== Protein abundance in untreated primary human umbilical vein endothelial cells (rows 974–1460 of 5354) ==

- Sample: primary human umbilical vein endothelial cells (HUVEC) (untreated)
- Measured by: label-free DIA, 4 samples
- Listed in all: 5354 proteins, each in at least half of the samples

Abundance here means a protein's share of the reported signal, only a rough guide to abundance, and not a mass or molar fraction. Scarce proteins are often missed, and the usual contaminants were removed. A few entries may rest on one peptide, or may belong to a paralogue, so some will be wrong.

gene	description	abundance (%)
FH	Fumarate hydratase, mitochondrial	0.019
CD63	CD63 antigen	0.019
PYGM	Glycogen phosphorylase, muscle form	0.019
RRP12	RRP12-like protein	0.019
TMX1	Thioredoxin-related transmembrane protein 1	0.019
PSMD12	26S proteasome non-ATPase regulatory subunit 12	0.019
SEC11A	Signal peptidase complex catalytic subunit SEC11A	0.019
CNN2	Calponin-2	0.019
EIF5B	Eukaryotic translation initiation factor 5B	0.019
CD99	CD99 antigen	0.019
EPB41L3	Band 4.1-like protein 3	0.019
PAK2	Serine/threonine-protein kinase PAK 2	0.019
ACOT7	Cytosolic acyl coenzyme A thioester hydrolase	0.019
SQOR	Sulfide:quinone oxidoreductase, mitochondrial	0.019
ANXA11	Annexin A11	0.019
MCM3	DNA replication licensing factor MCM3	0.019
SLC29A1	Equilibrative nucleoside transporter 1	0.019
MOGS	Mannosyl-oligosaccharide glucosidase	0.019
DIDO1	Death-inducer obliterator 1	0.019
SUPT16H	FACT complex subunit SPT16	0.019
PARP1	Poly [ADP-ribose] polymerase 1	0.019
CCDC25	Coiled-coil domain-containing protein 25	0.019
SPCS1	Signal peptidase complex subunit 1	0.019
HSD17B4	Peroxisomal multifunctional enzyme type 2	0.019
LRBA	Lipopolysaccharide-responsive and beige-like anchor protein	0.019
LYPLA1	Acyl-protein thioesterase 1	0.019
AAAS	Aladin	0.019
NCSTN	Nicastrin	0.019
OTUB1	Ubiquitin thioesterase OTUB1	0.019
UROD	Uroporphyrinogen decarboxylase	0.019
EXOSC4	Exosome complex component RRP41	0.018
PFDN2	Prefoldin subunit 2	0.018
POLD1	DNA polymerase delta catalytic subunit	0.018
BOLA2	BolA-like protein 2	0.018
PYGB	Glycogen phosphorylase, brain form	0.018
ITGAV	Integrin alpha-V	0.018
ACP1	Low molecular weight phosphotyrosine protein phosphatase	0.018
SERPINB8	Serpin B8	0.018
UQCRC2	Cytochrome b-c1 complex subunit 2, mitochondrial	0.018
ARHGEF12	Rho guanine nucleotide exchange factor 12	0.018
ADGB	Androglobin	0.018
NUDT5	ADP-sugar pyrophosphatase	0.018
TMCC1	Transmembrane and coiled-coil domains protein 1	0.018
BTF3	Transcription factor BTF3	0.018
GATD3	Glutamine amidotransferase-like class 1 domain-containing protein 3, mitochondrial	0.018
SNRPF	Small nuclear ribonucleoprotein F	0.018
MRPL51	Large ribosomal subunit protein mL51	0.018
EIF3D	Eukaryotic translation initiation factor 3 subunit D	0.018
CNN3	Calponin-3	0.018
TSPO	Translocator protein	0.018
SLC25A24	Mitochondrial adenyl nucleotide antiporter SLC25A24	0.018
MRPL12	Large ribosomal subunit protein bL12m	0.018
TOMM40	Mitochondrial import receptor subunit TOM40 homolog	0.018
GET3	ATPase GET3	0.018
NPEPPS	Puromycin-sensitive aminopeptidase	0.018
COX20	Cytochrome c oxidase assembly protein COX20, mitochondrial	0.018
MOB1A	MOB kinase activator 1A	0.018
SPTBN1	Spectrin beta chain, non-erythrocytic 1	0.018
DNAJA1	DnaJ homolog subfamily A member 1	0.018
PGM2	Phosphopentomutase	0.018
DDB1	DNA damage-binding protein 1	0.018
SDHA	Succinate dehydrogenase [ubiquinone] flavoprotein subunit, mitochondrial	0.018
UBTF	Nucleolar transcription factor 1	0.018
PSMD3	26S proteasome non-ATPase regulatory subunit 3	0.018
CHMP4B	Charged multivesicular body protein 4b	0.018
UQCRFS1	Cytochrome b-c1 complex subunit Rieske, mitochondrial	0.018
NEK10	Serine/threonine-protein kinase Nek10	0.018
MAP1B	Microtubule-associated protein 1B	0.018
MRPL24	Large ribosomal subunit protein uL24m	0.018
CTBP2	C-terminal-binding protein 2	0.018
RBM25	RNA-binding protein 25	0.018
HSP90AB4P	Putative heat shock protein HSP 90-beta 4	0.018
PMPCB	Mitochondrial-processing peptidase subunit beta	0.018
COX6B1	Cytochrome c oxidase subunit 6B1	0.018
GFPT1	Glutamine--fructose-6-phosphate aminotransferase [isomerizing] 1	0.018
PRPF8	Pre-mRNA-processing-splicing factor 8	0.018
SH3BGRL	Adapter SH3BGRL	0.018
PSME2	Proteasome activator complex subunit 2	0.018
SULT1E1	Sulfotransferase 1E1	0.018
ARPC5L	Actin-related protein 2/3 complex subunit 5-like protein	0.018
MTHFD1L	Monofunctional C1-tetrahydrofolate synthase, mitochondrial	0.018
SRRM2	Serine/arginine repetitive matrix protein 2	0.018
UFM1	Ubiquitin-fold modifier 1	0.018
PDCD6IP	Programmed cell death 6-interacting protein	0.018
CORO2A	Coronin-2A	0.018
RAB35	Ras-related protein Rab-35	0.018
SF3A3	Splicing factor 3A subunit 3	0.018
PSMD2	26S proteasome non-ATPase regulatory subunit 2	0.018
ZFR	Zinc finger RNA-binding protein	0.018
NSFL1C	NSFL1 cofactor p47	0.017
SEPTIN11	Septin-11	0.017
MYO9B	Unconventional myosin-IXb	0.017
DCTN3	Dynactin subunit 3	0.017
ATAD3A	ATPase family AAA domain-containing protein 3A	0.017
P2RX6	P2X purinoceptor 6	0.017
UFL1	E3 UFM1-protein ligase 1	0.017
SEC23IP	SEC23-interacting protein	0.017
HNRNPUL2	Heterogeneous nuclear ribonucleoprotein U-like protein 2	0.017
PAFAH1B1	Platelet-activating factor acetylhydrolase IB subunit beta	0.017
MTDH	Protein LYRIC	0.017
UQCRB	Cytochrome b-c1 complex subunit 7	0.017
RTRAF	RNA transcription, translation and transport factor protein	0.017
OR4K3	Olfactory receptor 4K3	0.017
LRRC8A	Volume-regulated anion channel subunit LRRC8A	0.017
VPS18	Vacuolar protein sorting-associated protein 18 homolog	0.017
PTPA	Serine/threonine-protein phosphatase 2A activator	0.017
PSMD1	26S proteasome non-ATPase regulatory subunit 1	0.017
RPTOR	Regulatory-associated protein of mTOR	0.017
AARS1	Alanine--tRNA ligase, cytoplasmic	0.017
NASP	Nuclear autoantigenic sperm protein	0.017
FBH1	F-box DNA helicase 1	0.017
PRPF19	Pre-mRNA-processing factor 19	0.017
EIF3F	Eukaryotic translation initiation factor 3 subunit F	0.017
FLII	Protein flightless-1 homolog	0.017
TMX3	Protein disulfide-isomerase TMX3	0.017
TIA1	Cytotoxic granule associated RNA binding protein TIA1	0.017
ABCE1	ATP-binding cassette sub-family E member 1	0.017
CNOT1	CCR4-NOT transcription complex subunit 1	0.017
PRAMEF12	PRAME family member 12	0.017
IPO9	Importin-9	0.017
UFD1	Ubiquitin recognition factor in ER-associated degradation protein 1	0.017
PPP2R2A	Serine/threonine-protein phosphatase 2A 55 kDa regulatory subunit B alpha isoform	0.017
TAX1BP3	Tax1-binding protein 3	0.017
PSMD8	26S proteasome non-ATPase regulatory subunit 8	0.017
PTPN11	Tyrosine-protein phosphatase non-receptor type 11	0.017
FDPS	Farnesyl pyrophosphate synthase	0.017
DES	Desmin	0.017
FERMT1	Fermitin family homolog 1	0.017
SNW1	SNW domain-containing protein 1	0.017
DDX17	Probable ATP-dependent RNA helicase DDX17	0.017
S100A16	Protein S100-A16	0.017
GDI1	Rab GDP dissociation inhibitor alpha	0.017
ATIC	Bifunctional purine biosynthesis protein ATIC	0.017
PCMT1	Protein-L-isoaspartate(D-aspartate) O-methyltransferase	0.017
NDUFS1	NADH-ubiquinone oxidoreductase 75 kDa subunit, mitochondrial	0.017
EIF4G1	Eukaryotic translation initiation factor 4 gamma 1	0.017
H1-0	Histone H1.0	0.017
RPL36AL	Ribosomal protein eL42-like	0.017
DYNC1LI2	Cytoplasmic dynein 1 light intermediate chain 2	0.017
HMGN1	Non-histone chromosomal protein HMG-14	0.017
HMGB3	High mobility group protein B3	0.017
CASP3	Caspase-3	0.017
CCDC22	Coiled-coil domain-containing protein 22	0.017
NRAS	GTPase NRas	0.017
CAPN2	Calpain-2 catalytic subunit	0.017
PPIL1	Peptidyl-prolyl cis-trans isomerase-like 1	0.017
COPE	Coatomer subunit epsilon	0.017
PLD3	5'-3' exonuclease PLD3	0.017
TXNDC17	Thioredoxin domain-containing protein 17	0.017
UBA2	SUMO-activating enzyme subunit 2	0.017
VPS29	Vacuolar protein sorting-associated protein 29	0.017
TRIM25	E3 ubiquitin/ISG15 ligase TRIM25	0.017
UGGT1	UDP-glucose:glycoprotein glucosyltransferase 1	0.017
HERC1	Probable E3 ubiquitin-protein ligase HERC1	0.017
API5	Apoptosis inhibitor 5	0.017
PRPS1	Ribose-phosphate pyrophosphokinase 1	0.017
MRTO4	mRNA turnover protein 4 homolog	0.016
PSMD6	26S proteasome non-ATPase regulatory subunit 6	0.016
H1-10	Histone H1.10	0.016
YARS1	Tyrosine--tRNA ligase, cytoplasmic	0.016
COTL1	Coactosin-like protein	0.016
COG5	Conserved oligomeric Golgi complex subunit 5	0.016
CUTA	Protein CutA	0.016
SLTM	SAFB-like transcription modulator	0.016
DAB2	Disabled homolog 2	0.016
USO1	General vesicular transport factor p115	0.016
GLB1	Beta-galactosidase	0.016
DCTN2	Dynactin subunit 2	0.016
TRIP4	Activating signal cointegrator 1	0.016
GART	Trifunctional purine biosynthetic protein adenosine-3	0.016
MRPS27	Small ribosomal subunit protein mS27	0.016
LARP1	La-related protein 1	0.016
SEC24D	Protein transport protein Sec24D	0.016
TOP2B	DNA topoisomerase 2-beta	0.016
APEH	Acylamino-acid-releasing enzyme	0.016
MAP1LC3B2/MAP1LC3B	Microtubule-associated protein 1 light chain 3 beta 2	0.016
PSMD5	26S proteasome non-ATPase regulatory subunit 5	0.016
ETFA	Electron transfer flavoprotein subunit alpha, mitochondrial	0.016
RAI14	Ankycorbin	0.016
ACADVL	Very long-chain specific acyl-CoA dehydrogenase, mitochondrial	0.016
NUCB1	Nucleobindin-1	0.016
MTTP	Microsomal triglyceride transfer protein large subunit	0.016
SF3A1	Splicing factor 3A subunit 1	0.016
SRSF9	Serine/arginine-rich splicing factor 9	0.016
SGTA	Small glutamine-rich tetratricopeptide repeat-containing protein alpha	0.016
PFAS	Phosphoribosylformylglycinamidine synthase	0.016
LUC7L2	Putative RNA-binding protein Luc7-like 2	0.016
CEP170	Centrosomal protein of 170 kDa	0.016
FARSB	Phenylalanine--tRNA ligase beta subunit	0.016
HDAC1	Histone deacetylase 1	0.016
P3H1	Prolyl 3-hydroxylase 1	0.016
BTF3L4	Transcription factor BTF3 homolog 4	0.016
GLG1	Golgi apparatus protein 1	0.016
PTX3	Pentraxin-related protein PTX3	0.016
FARSA	Phenylalanine--tRNA ligase alpha subunit	0.016
DHX15	ATP-dependent RNA helicase DHX15	0.016
VRK1	Serine/threonine-protein kinase VRK1	0.016
WDR43	WD repeat-containing protein 43	0.016
BAG6	Large proline-rich protein BAG6	0.016
SH3RF2	E3 ubiquitin-protein ligase SH3RF2	0.016
ANP32B	Acidic leucine-rich nuclear phosphoprotein 32 family member B	0.016
MTHFD2	Bifunctional methylenetetrahydrofolate dehydrogenase/cyclohydrolase, mitochondrial	0.016
LSM3	U6 snRNA-associated Sm-like protein LSm3	0.016
SWAP70	Switch-associated protein 70	0.015
RECQL	ATP-dependent DNA helicase Q1	0.015
CAPG	Macrophage-capping protein	0.015
LXN	Latexin	0.015
ACTR1B	Beta-centractin	0.015
RER1	Protein RER1	0.015
UBQLN1	Ubiquilin-1	0.015
DDAH2	Putative hydrolase DDAH2	0.015
RAB2A	Ras-related protein Rab-2A	0.015
EIF1	Eukaryotic translation initiation factor 1	0.015
CCN2	CCN family member 2	0.015
PLIN3	Perilipin-3	0.015
FAM120B	Constitutive coactivator of peroxisome proliferator-activated receptor gamma	0.015
VASP	Vasodilator-stimulated phosphoprotein	0.015
AP2S1	AP-2 complex subunit sigma	0.015
MCM2	DNA replication licensing factor MCM2	0.015
BCLAF1	Bcl-2-associated transcription factor 1	0.015
BCAP31	B-cell receptor-associated protein 31	0.015
DAZAP1	DAZ-associated protein 1	0.015
YEATS2	YEATS domain-containing protein 2	0.015
EMC1	ER membrane protein complex subunit 1	0.015
PGM2L1	Glucose 1,6-bisphosphate synthase	0.015
SENP2	Sentrin-specific protease 2	0.015
PFN2	Profilin-2	0.015
TMEM33	Transmembrane protein 33	0.015
SBDS	Ribosome maturation protein SBDS	0.015
MESD	LRP chaperone MESD	0.015
YAP1	Transcriptional coactivator YAP1	0.015
DEK	Protein DEK	0.015
LSM4	U6 snRNA-associated Sm-like protein LSm4	0.015
ATP5MJ	ATP synthase F(0) complex subunit j, mitochondrial	0.015
TBR1	T-box brain protein 1	0.015
NUP133	Nuclear pore complex protein Nup133	0.015
OCIAD1	OCIA domain-containing protein 1	0.015
ADD1	Alpha-adducin	0.015
GSTK1	Glutathione S-transferase kappa 1	0.015
RBM3	RNA-binding protein 3	0.015
MAP3K5	Mitogen-activated protein kinase kinase kinase 5	0.015
MTAP	S-methyl-5'-thioadenosine phosphorylase	0.015
ATP5F1D	ATP synthase F(1) complex subunit delta, mitochondrial	0.015
ITSN1	Intersectin-1	0.015
FASTKD2	FAST kinase domain-containing protein 2, mitochondrial	0.015
MYADM	Myeloid-associated differentiation marker	0.015
NDUFS4	NADH dehydrogenase [ubiquinone] iron-sulfur protein 4, mitochondrial	0.015
HNRNPUL1	Heterogeneous nuclear ribonucleoprotein U-like protein 1	0.015
STX7	Syntaxin-7	0.015
EFEMP1	EGF-containing fibulin-like extracellular matrix protein 1	0.015
VARS1	Valine--tRNA ligase	0.015
KIF16B	Kinesin-like protein KIF16B	0.015
JPT1	Jupiter microtubule associated homolog 1	0.015
NDUFV2	NADH dehydrogenase [ubiquinone] flavoprotein 2, mitochondrial	0.015
MAPK15	Mitogen-activated protein kinase 15	0.015
TUBA4A	Tubulin alpha-4A chain	0.015
NDUFA9	NADH dehydrogenase [ubiquinone] 1 alpha subcomplex subunit 9, mitochondrial	0.015
AMPD2	AMP deaminase 2	0.015
EXOSC10	Exosome complex component 10	0.015
EFHD2	EF-hand domain-containing protein D2	0.015
RAB1A	Ras-related protein Rab-1A	0.015
MCTS1	Malignant T-cell-amplified sequence 1	0.015
EIF2S3	Eukaryotic translation initiation factor 2 subunit 3	0.015
PAFAH1B3	Platelet-activating factor acetylhydrolase IB subunit alpha1	0.015
CBR1	Carbonyl reductase [NADPH] 1	0.015
SUPT5H	Transcription elongation factor SPT5	0.015
DTYMK	Thymidylate kinase	0.015
WDFY3	WD repeat and FYVE domain-containing protein 3	0.015
DNTTIP2	Deoxynucleotidyltransferase terminal-interacting protein 2	0.015
SH3GLB1	Endophilin-B1	0.015
UAP1	UDP-N-acetylhexosamine pyrophosphorylase	0.014
IGF2BP2	Insulin-like growth factor 2 mRNA-binding protein 2	0.014
HTATSF1	17S U2 SnRNP complex component HTATSF1	0.014
PSAT1	Phosphoserine aminotransferase	0.014
SNX2	Sorting nexin-2	0.014
COX6C	Cytochrome c oxidase subunit 6C	0.014
GPX8	Probable glutathione peroxidase 8	0.014
WASHC2C	WASH complex subunit 2C	0.014
IKBIP	Inhibitor of nuclear factor kappa-B kinase-interacting protein	0.014
CSDE1	Cold shock domain-containing protein E1	0.014
DBNL	Drebrin-like protein	0.014
MYH7	Myosin-7	0.014
TAGLN	Transgelin	0.014
SAFB2	Scaffold attachment factor B2	0.014
ARL6IP1	ADP-ribosylation factor-like protein 6-interacting protein 1	0.014
GMPS	GMP synthase [glutamine-hydrolyzing]	0.014
PDHB	Pyruvate dehydrogenase E1 component subunit beta, mitochondrial	0.014
SYNPO	Synaptopodin	0.014
MAPRE2	Microtubule-associated protein RP/EB family member 2	0.014
NQO1	NAD(P)H dehydrogenase [quinone] 1	0.014
SYNE2	Nesprin-2	0.014
TFG	Protein TFG	0.014
FKBP4	Peptidyl-prolyl cis-trans isomerase FKBP4	0.014
SNTB2	Beta-2-syntrophin	0.014
RUVBL2	RuvB-like 2	0.014
HEXA	Beta-hexosaminidase subunit alpha	0.014
RAB13	Ras-related protein Rab-13	0.014
DDAH1	N(G),N(G)-dimethylarginine dimethylaminohydrolase 1	0.014
IRF2BPL	Probable E3 ubiquitin-protein ligase IRF2BPL	0.014
CBX3	Chromobox protein homolog 3	0.014
AK2	Adenylate kinase 2, mitochondrial	0.014
ATL3	Atlastin-3	0.014
VEZF1	Vascular endothelial zinc finger 1	0.014
EIF4EBP1	Eukaryotic translation initiation factor 4E-binding protein 1	0.014
ENSA	Alpha-endosulfine	0.014
DNAJA2	DnaJ homolog subfamily A member 2	0.014
MGST3	Glutathione S-transferase 3, mitochondrial	0.014
AP3M1	AP-3 complex subunit mu-1	0.014
GSPT1	Eukaryotic peptide chain release factor GTP-binding subunit ERF3A	0.014
SLAIN1	SLAIN motif-containing protein 1	0.014
LAMTOR1	Ragulator complex protein LAMTOR1	0.014
DARS1	Aspartate--tRNA ligase, cytoplasmic	0.014
FDXR	NADPH:adrenodoxin oxidoreductase, mitochondrial	0.014
NIPSNAP1	Protein NipSnap homolog 1	0.014
CPNE1	Copine-1	0.014
ARL8B	ADP-ribosylation factor-like protein 8B	0.014
DIAPH1	Protein diaphanous homolog 1	0.014
AP3B1	AP-3 complex subunit beta-1	0.014
ACO1	Cytoplasmic aconitate hydratase	0.014
MRPL38	Large ribosomal subunit protein mL38	0.014
LMAN1	Protein ERGIC-53	0.014
ARPP19	cAMP-regulated phosphoprotein 19	0.014
DNM2	Dynamin-2	0.014
CHIC2	Cysteine-rich hydrophobic domain-containing protein 2	0.014
MPHOSPH10	U3 small nucleolar ribonucleoprotein protein MPP10	0.014
SDCBP	Syntenin-1	0.014
ATP6V0D1	V-type proton ATPase subunit d 1	0.014
EIF1AX	Eukaryotic translation initiation factor 1A, X-chromosomal	0.014
RAB14	Ras-related protein Rab-14	0.014
NNT	NAD(P) transhydrogenase, mitochondrial	0.014
DDX46	Probable ATP-dependent RNA helicase DDX46	0.014
AHNAK2	Protein AHNAK2	0.014
CCDC144CP	Putative coiled-coil domain-containing protein 144C	0.014
TRIM23	E3 ubiquitin-protein ligase TRIM23	0.014
ACADM	Medium-chain specific acyl-CoA dehydrogenase, mitochondrial	0.014
EIF2AK2	Interferon-induced, double-stranded RNA-activated protein kinase	0.014
ZC3H7B	Zinc finger CCCH domain-containing protein 7B	0.014
PRKAR2A	cAMP-dependent protein kinase type II-alpha regulatory subunit	0.014
ABRACL	Costars family protein ABRACL	0.014
MAPK3	Mitogen-activated protein kinase 3	0.014
HPRT1	Hypoxanthine-guanine phosphoribosyltransferase	0.014
NUCKS1	Nuclear ubiquitous casein and cyclin-dependent kinase substrate 1	0.014
GALNT2	Polypeptide N-acetylgalactosaminyltransferase 2	0.014
RTN3	Reticulon-3	0.014
KIAA0753	Protein moonraker	0.014
ZC3H14	Zinc finger CCCH domain-containing protein 14	0.014
IGF2BP1	Insulin-like growth factor 2 mRNA-binding protein 1	0.014
PPIC	Peptidyl-prolyl cis-trans isomerase C	0.014
HERVK_113/ERVK-8/ERVK-25/…	Endogenous retrovirus group K member 113 Pol protein	0.014
FLOT1	Flotillin-1	0.014
CAMK2D	Calcium/calmodulin-dependent protein kinase type II subunit delta	0.014
UNC45A	Protein unc-45 homolog A	0.014
ACTL6A	Actin-like protein 6A	0.014
NUDC	Nuclear migration protein nudC	0.014
PRKAG1	5'-AMP-activated protein kinase subunit gamma-1	0.014
AGPS	Alkyldihydroxyacetonephosphate synthase, peroxisomal	0.014
PLBD2	Putative phospholipase B-like 2	0.014
RBM14	RNA-binding protein 14	0.014
FKBP2	Peptidyl-prolyl cis-trans isomerase FKBP2	0.014
SFXN3	Sideroflexin-3	0.014
EIF5	Eukaryotic translation initiation factor 5	0.014
UTRN	Utrophin	0.014
SRRT	Serrate RNA effector molecule homolog	0.014
NDUFA4	Cytochrome c oxidase subunit NDUFA4	0.014
PTK7	Inactive tyrosine-protein kinase 7	0.014
EIF4A2	Eukaryotic initiation factor 4A-II	0.014
PQBP1	Polyglutamine-binding protein 1	0.014
HNRNPH2	Heterogeneous nuclear ribonucleoprotein H2	0.014
SLC25A13	Electrogenic aspartate/glutamate antiporter SLC25A13, mitochondrial	0.014
LSM6	U6 snRNA-associated Sm-like protein LSm6	0.014
ALDH1A2	Retinal dehydrogenase 2	0.013
PSMB3	Proteasome subunit beta type-3	0.013
DHX8	ATP-dependent RNA helicase DHX8	0.013
H2BC20P/H2BC19P	Putative histone H2B type 2-C	0.013
TJP2	Tight junction protein 2	0.013
ARHGAP29	Rho GTPase-activating protein 29	0.013
EIF2A	Eukaryotic translation initiation factor 2A	0.013
PMVK	Phosphomevalonate kinase	0.013
SMAD1	Mothers against decapentaplegic homolog 1	0.013
STRAP	Serine-threonine kinase receptor-associated protein	0.013
CREBZF	CREB/ATF bZIP transcription factor	0.013
ARHGAP1	Rho GTPase-activating protein 1	0.013
TES	Testin	0.013
SACM1L	Phosphatidylinositol-3-phosphatase SAC1	0.013
OAT	Ornithine aminotransferase, mitochondrial	0.013
CTSA	Lysosomal protective protein	0.013
CPPED1	Serine/threonine-protein phosphatase CPPED1	0.013
PLOD3	Multifunctional procollagen lysine hydroxylase and glycosyltransferase LH3	0.013
TNKS1BP1	182 kDa tankyrase-1-binding protein	0.013
POGZ	Pogo transposable element with ZNF domain	0.013
PPAN	Suppressor of SWI4 1 homolog	0.013
CPT1A	Carnitine O-palmitoyltransferase 1, liver isoform	0.013
ATP5F1E/ATP5F1EP2	ATP synthase F(1) complex subunit epsilon, mitochondrial	0.013
EMD	Emerin	0.013
SPC24	Kinetochore protein Spc24	0.013
COL22A1	Collagen alpha-1(XXII) chain	0.013
SMU1	WD40 repeat-containing protein SMU1	0.013
TP53I3	Quinone oxidoreductase PIG3	0.013
SNX12	Sorting nexin-12	0.013
OCIAD2	OCIA domain-containing protein 2	0.013
PTPRB	Receptor-type tyrosine-protein phosphatase beta	0.013
ATP6V1G1	V-type proton ATPase subunit G 1	0.013
PITPNC1	Cytoplasmic phosphatidylinositol transfer protein 1	0.013
OLA1	Obg-like ATPase 1	0.013
CPNE3	Copine-3	0.013
NOC3L	Nucleolar complex protein 3 homolog	0.013
SMAD3	Mothers against decapentaplegic homolog 3	0.013
OGDH	2-oxoglutarate dehydrogenase complex component E1	0.013
RHOA	Transforming protein RhoA	0.013
PMM2	Phosphomannomutase 2	0.013
U2SURP	U2 snRNP-associated SURP motif-containing protein	0.013
NTPCR	Cancer-related nucleoside-triphosphatase	0.013
ARPC1A	Actin-related protein 2/3 complex subunit 1A	0.013
NDUFB11	NADH dehydrogenase [ubiquinone] 1 beta subcomplex subunit 11, mitochondrial	0.013
ATOX1	Copper transport protein ATOX1	0.013
SNRNP200	U5 small nuclear ribonucleoprotein 200 kDa helicase	0.013
FIS1	Mitochondrial fission 1 protein	0.013
MMRN2	Multimerin-2	0.013
FRMD8	FERM domain-containing protein 8	0.013
TOR1AIP1	Torsin-1A-interacting protein 1	0.013
TJP1	Tight junction protein 1	0.013
MGP	Matrix Gla protein	0.013
RHOG	Rho-related GTP-binding protein RhoG	0.013
UBE2D2	Ubiquitin-conjugating enzyme E2 D2	0.013
CARHSP1	Calcium-regulated heat-stable protein 1	0.013
RASIP1	Ras-interacting protein 1	0.013
NDUFB10	NADH dehydrogenase [ubiquinone] 1 beta subcomplex subunit 10	0.013
NUDT4	Diphosphoinositol polyphosphate phosphohydrolase 2	0.013
PDCD6	Programmed cell death protein 6	0.013
IFITM3	Interferon-induced transmembrane protein 3	0.013
PODXL	Podocalyxin	0.013
STX12	Syntaxin-12	0.013
PIN1	Peptidyl-prolyl cis-trans isomerase NIMA-interacting 1	0.013
PLP2	Proteolipid protein 2	0.013
FN1	Fibronectin	0.013
RBM8A	RNA-binding protein 8A	0.013
MYCBP	c-Myc-binding protein	0.013
IMMT	MICOS complex subunit MIC60	0.013
SRPRB	Signal recognition particle receptor subunit beta	0.013
MDN1	Midasin	0.013
ALDH9A1	4-trimethylaminobutyraldehyde dehydrogenase	0.013
PDCD4	Programmed cell death protein 4	0.013
PML	Protein PML	0.013
NHLRC2	NHL repeat-containing protein 2	0.013
RBBP4	Histone-binding protein RBBP4	0.013
GNG11	Guanine nucleotide-binding protein G(I)/G(S)/G(O) subunit gamma-11	0.013
LETM1	Mitochondrial proton/calcium exchanger protein	0.013
PSPH	Phosphoserine phosphatase	0.013
AP1M1	AP-1 complex subunit mu-1	0.013
NOC2L	Nucleolar complex protein 2 homolog	0.013
ARL3	ADP-ribosylation factor-like protein 3	0.013
PGAM5	Serine/threonine-protein phosphatase PGAM5, mitochondrial	0.013
CNP	2',3'-cyclic-nucleotide 3'-phosphodiesterase	0.013
ENOPH1	Enolase-phosphatase E1	0.013
PXN	Paxillin	0.013
MRPS34	Small ribosomal subunit protein mS34	0.013
CLIP2	CAP-Gly domain-containing linker protein 2	0.013
ABCB10	ATP-binding cassette sub-family B member 10, mitochondrial	0.013
JUP	Junction plakoglobin	0.013
COMMD10	COMM domain-containing protein 10	0.013
MPI	Mannose-6-phosphate isomerase	0.013
LIMA1	LIM domain and actin-binding protein 1	0.013
CLU	Clusterin	0.013
SPART	Spartin	0.013
PITRM1	Presequence protease, mitochondrial	0.013
TMED5	Transmembrane emp24 domain-containing protein 5	0.013
FXR1	RNA-binding protein FXR1	0.013
GRB2	Growth factor receptor-bound protein 2	0.013
MANF	Mesencephalic astrocyte-derived neurotrophic factor	0.013
PON2	Serum paraoxonase/arylesterase 2	0.013
NOLC1	Nucleolar and coiled-body phosphoprotein 1	0.013
ATP6V1E1	V-type proton ATPase subunit E 1	0.013
SQSTM1	Sequestosome-1	0.013
EIF2B5	Translation initiation factor eIF2B subunit epsilon	0.012
PKD1	Polycystin-1	0.012
PRPF31	U4/U6 small nuclear ribonucleoprotein Prp31	0.012
ASH2L	Set1/Ash2 histone methyltransferase complex subunit ASH2	0.012
UBQLN4	Ubiquilin-4	0.012
GNA11	Guanine nucleotide-binding protein subunit alpha-11	0.012
EIF4E	Eukaryotic translation initiation factor 4E	0.012
PAWR	PRKC apoptosis WT1 regulator protein	0.012
TANC1	Protein TANC1	0.012
SYPL1	Synaptophysin-like protein 1	0.012
RFC4	Replication factor C subunit 4	0.012
UGP2	UTP--glucose-1-phosphate uridylyltransferase	0.012
POLR1A	DNA-directed RNA polymerase I subunit RPA1	0.012
TM9SF2	Transmembrane 9 superfamily member 2	0.012